## Mrpl17, Large ribosomal subunit protein bL17m in Rattus norvegicus

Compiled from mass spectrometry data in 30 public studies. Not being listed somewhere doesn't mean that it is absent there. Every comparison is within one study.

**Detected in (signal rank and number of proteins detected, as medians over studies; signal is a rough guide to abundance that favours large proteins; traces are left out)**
  kidney tubules: #940 of 5900 (1 study)
  glomerulus: #1200 of 6200 (1 study)
  atrial cardiomyocytes: #1300 of 4400 (1 study)
  cultured neuronal cells: #1900 of 6300 (1 study)
  heart: #1600 of 4400 (7 studies, 1400 to 2700)
  cardiomyocytes: #1700 of 4000 (3 studies, 1600 to 2800)
  INS-1E cells: #2800 of 10000 (1 study)
  RCS cells: #1600 of 3400 (1 study)
  kidney: #2200 of 5100 (5 studies, 1700 to 4400)
  INS-1 832/13 cells: #1900 of 3200 (1 study)
  left ventricle: #2500 of 5400 (1 study)
  right ventricle: #2500 of 5300 (1 study)
  liver: #2400 of 4600 (3 studies, 2300 to 2800)
  cardiac fibroblasts: #1900 of 2800 (1 study)
  heart left ventricle: #2100 of 3400 (3 studies, 1500 to 2200)
  left atrium: #3100 of 5600 (1 study)
  hippocampus: #3800 of 8000 (3 studies, 3800 to 5000)
  right atrium: #3300 of 5700 (1 study)
  NR8383 cells: #3600 of 6000 (1 study)
  INS-1 cells: #3400 of 5000 (1 study)

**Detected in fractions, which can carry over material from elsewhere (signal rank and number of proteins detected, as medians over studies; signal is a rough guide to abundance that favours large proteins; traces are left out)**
  INS-1E cells, membranes: #1800 of 9300 (1 study)

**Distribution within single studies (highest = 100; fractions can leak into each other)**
  left ventricle 100, right ventricle 89, left atrium 54, right atrium 45
  fractions of INS-1E cells: membranes 100, whole 60, nucleus 36

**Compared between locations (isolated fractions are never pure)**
  cardiac fibroblasts vs cardiomyocytes, in Rattus norvegicus: 1.6-fold lower (n=3)
  nucleus vs total lysate, in Rattus norvegicus INS-1E cells: 1.8-fold lower (n=3)
  tubules vs glomeruli, after ex vivo perifusion, in Rattus norvegicus: 1.7-fold higher (n=3)
  left atrium vs left ventricle, in heart tissue of rats: 1.8-fold lower (n=3)
  right atrium vs right ventricle, in heart tissue of rats: 1.9-fold lower (n=3)